== von Willebrand factor A domain-containing protein 3A (VWA3A), Homo sapiens [A6NCI4] ==

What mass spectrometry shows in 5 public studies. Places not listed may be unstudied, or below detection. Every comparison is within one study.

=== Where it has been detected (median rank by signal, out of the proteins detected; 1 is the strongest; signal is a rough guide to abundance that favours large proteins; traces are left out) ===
- hCMEC/D3 cells: no. 300 of 3200 (1 study)
- bronchial epithelial cells: no. 1500 of 3700 (1 study)
- nasal epithelium ALI culture: no. 2800 of 4300 (1 study)
- nasal epithelium ALI culture (Homo sapiens with Severe acute respiratory syndrome coronavirus 2): no. 2800 of 4300 (1 study)

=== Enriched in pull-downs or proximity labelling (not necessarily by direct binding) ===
- Env BioID vs negative control [BioID proximity-labelled proteins from human T-REx HEK293 cells]: 11× (n=4)

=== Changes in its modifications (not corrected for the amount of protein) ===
- T847 phosphorylation (A6NCI4): DYRK1A(WT)-SFB overexpression vs parental [human RPE-1 retinal pigment epithelial cells]: 1.5× higher (n=4)
- T847 phosphorylation (A6NCI4): kinase-dead DYRK1A(K188R)-SFB vs wild-type DYRK1A-SFB overexpression [human RPE-1 retinal pigment epithelial cells]: 1.5× lower (n=4)